TMX4 (Thioredoxin related transmembrane protein 4) in Sus scrofa

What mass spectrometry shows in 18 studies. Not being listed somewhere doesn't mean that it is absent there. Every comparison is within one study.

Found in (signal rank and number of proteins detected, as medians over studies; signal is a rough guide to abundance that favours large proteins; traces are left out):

pituitary gland: #270 of 6400 (1 study)
anterior pituitary cells: #1700 of 6400 (1 study)
lung: #1700 of 6100 (1 study)
heart: #1100 of 2400 (1 study)
lung: #1600 of 4600 (1 study)
liver: #1900 of 5600 (1 study)
artery: #1200 of 2100 (1 study)
endometrium: #1900 of 5100 (1 study)
granulosa cells: #1700 of 3700 (2 studies, 860 to 2600)
left atrium: #2100 of 5200 (1 study)
right ventricle: #2100 of 5000 (1 study)
pancreatic ductal organoids: #2700 of 8300 (1 study)
cerebral cortex: #2100 of 4600 (1 study)
left ventricle: #2300 of 5000 (1 study)
longissimus dorsi muscle: #2400 of 5100 (1 study)
right atrium: #2500 of 5200 (1 study)
proximal colon: #2100 of 3500 (1 study)
heart left ventricle: #2100 of 3500 (1 study)
caudate nucleus: #2600 of 5100 (1 study)
kidney: #2100 of 3300 (1 study)
pancreas: #3100 of 6900 (1 study)

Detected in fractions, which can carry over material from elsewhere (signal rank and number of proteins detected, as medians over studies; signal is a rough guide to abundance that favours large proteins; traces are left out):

breast, decellularized extracellular matrix: #110 of 1300 (1 study)

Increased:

longissimus dorsi muscle of small-body Lijiang pigs; 6 months vs 0 months old, small-body Lijiang pigs: 1.8x (n=3)